rsm26 – Small ribosomal subunit protein mS42, Neurospora crassa [Q7S2H6]

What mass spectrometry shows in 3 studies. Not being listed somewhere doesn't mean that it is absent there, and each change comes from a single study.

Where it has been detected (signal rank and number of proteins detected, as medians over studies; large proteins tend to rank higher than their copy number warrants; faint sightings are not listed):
- cultured cells: rank 1100 of 3200 (2 studies, 910 to 1200)
- conidia: rank 1700 of 3600 (1 study)
- mycelium: rank 2300 of 3600 (1 study)